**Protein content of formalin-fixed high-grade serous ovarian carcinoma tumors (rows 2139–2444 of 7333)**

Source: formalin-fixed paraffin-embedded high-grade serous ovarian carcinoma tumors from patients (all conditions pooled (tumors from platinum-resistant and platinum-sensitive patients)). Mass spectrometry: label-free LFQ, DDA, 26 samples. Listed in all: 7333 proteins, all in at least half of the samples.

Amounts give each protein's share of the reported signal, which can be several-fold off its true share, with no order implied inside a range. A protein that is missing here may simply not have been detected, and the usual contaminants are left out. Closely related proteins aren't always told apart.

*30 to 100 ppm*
AARS2; ABHD10; ABHD16A; AGFG1; AGPS; AHCTF1; ALAD; ALDH1L2; ALOX5AP; ANK3.
ANKHD1; ARFGAP1; ARFIP1; ARHGAP17; ARHGEF7; ARL3; ARPC5L; ASPSCR1; ATAD1; ATG7.
ATL2; ATP2B1; AZGP1; BAG3; BCAS2; BLMH; C1QA; CARMIL1; CASP1; CBR3.
CC2D1A; CD276; CD55; CHAMP1; CHID1; CLASP1; CLPB; CLPP; CLPX; COA3.
COG5; COPS5; COX7A2; CPSF3; CRABP1; CRNKL1; CST3; CTSH; CUL4A; CYBB.
DCTN4; DDI2; DDX39A; DDX50; DERA; DHRS7; DHX36; DIP2B; DLG1; DNAJC10.
DNAJC7; DNASE2; DNMT1; DPM1; DUSP23; DUSP3; Transmembrane 9 superfamily member (E9PSI1); ECM1; EEFSEC; EIF2B5.
EML3; EPB41; EPS15; EXOC8; FAHD1; FAHD2A; FAM162A; FAM83H; FAP; FBLIM1.
FBXO22; FHOD1; FIP1L1; FKBP5; FOXK1; GAK; GALE; GAPVD1; GCA; GCDH.
GHITM; GLIPR2; GLYR1; GMPR2; GNA11; GNG5; GNS; GOLGA2; GOLGA3; GPD1L.
GPX8; GRIPAP1; GRPEL1; GSDMD; GSTM3; GTF3C4; GTF3C5; GUK1; GUSB; GYS1.
H2AC18/H2AC20; HAGH; HDHD5; HECTD1; HLA-DQB1; HMGN3; HMOX2; HSPB6; HZGJ; IFI35.
IFIT2; IGFBP7; IGHG4; IGHV4-59/IGHV4-61/IGHV4-34/…; IGKV1-33/IGKV1D-33; IMPA1; INTS3; IPO8; ITGA3; ITPR3.
KIF2A; KRAS; KRR1; LAMA4; LAMTOR5; LARS2; LAS1L; LEMD3; LNPEP; MAP2K1.
MAP7D1; MAPK14; MCU; MDC1; MFAP1; MMUT; MRPL37; MRPS22; MRTO4; MTA1.
MTCH1; MYDGF; NAA10; NAA50; NAE1; NCSTN; NDUFA2; NDUFA4; NDUFA6; NDUFA8.
NDUFB10; NDUFB11; NDUFB9; NDUFV3; NECTIN2; NELFA; NELFB; NHP2; NHSL3; NIF3L1.
NIT1; NME3; NPM3; NRBP1; NT5C2; NTPCR; NUDCD2; NUP160; NUP62; NXN.
OPTN; PACS1; PARP14; PARP4; PBRM1; PC; PDHX; PDLIM2; PDPR; PEF1.
PHIP; PHPT1; PKN2; PLP2; PLXDC2; PNKP; PPFIA1; PPM1B; PPP1R14B; PPP1R18.
PREB; PRKAA1; PRP4K; PRPF39; PRRC2A; PRXL2A; PSMF1; PTCD3; PTPRC; PTRHD1.
RAB3GAP1; RAC2; RAD21; RAI14; RALB; RAP1GDS1; RAP2B; RBM12B; RBM15; RBM22.
RBM26; RBM28; RBM47; RBMXL1; RBX1; RDH13; RFC2; RFC4; RHOC; RIC8A.
RNMT; RPIA; RRAS; RTCA; RTF1; RTN3; SAFB2; SCAMP1; SEC24A; SF3B6.
SH3GLB2; SKIC3; SKIC8; SLC34A2; SLC4A2; SMS; SNRPC; SNTB1; SNX27; SPG7.
SPINT1; SPRYD4; SRCAP; SRSF5; STAMBP; STRN; STX4; SUN1; SUN2; SUPT6H.
SUPV3L1; SYNGR2; TACSTD2; TBRG4; TCIRG1; TGFB1I1; THNSL1; THOC2; THYN1; TIMM9.
TIPRL; TMEM214; TMEM263; TOM1; TRAPPC3; TRIM29; TRIP10; TRMT6; TRRAP; UBA7.
UBE2L6; UBE2Z; UBQLN4; UBXN4; UBXN7; UCHL5; UQCRQ; USP10; VPS26B; VPS33B.
VPS52; VWA1; VWF; WASHC4; WDR11; WDR36; WDR5; WRNIP1; XRCC1; YARS2.
YY1; ZC3H11A; ZC3H4; ZMPSTE24; ZPR1; ZRANB2.